Title: Adenine nucleotides and central carbon metabolites in human small airway epithelial cells 24 hours after RSV infection

Human small airway epithelial cells in primary culture were held without growth factors for 3 hours and then infected with respiratory syncytial virus (RSV). Cells harvested 24 hours later are compared with cells taken at the time of infection. The targeted panel covers glycolytic, pentose phosphate and TCA-cycle intermediates along with ATP, ADP, AMP and NAD(P) cofactors.

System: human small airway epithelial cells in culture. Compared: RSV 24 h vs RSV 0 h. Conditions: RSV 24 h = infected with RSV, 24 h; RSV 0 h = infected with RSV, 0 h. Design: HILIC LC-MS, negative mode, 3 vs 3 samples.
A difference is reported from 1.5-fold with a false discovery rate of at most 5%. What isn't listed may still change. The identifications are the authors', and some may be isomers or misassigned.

Of 18 compounds compared, 1 was higher and 1 lower in “RSV 24 h” than in “RSV 0 h”.

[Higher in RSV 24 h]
AMP — 11×, 3/3 agree

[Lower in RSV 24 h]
ATP — 6.9×, 3/3 agree

ATP falls about sevenfold while AMP rises about elevenfold, a sharp collapse of the cells' energy charge a day after infection. This can accompany virus-induced stress or cell death, but adenylate ratios also depend on rapid quenching. No uninfected cultures were harvested at the same time.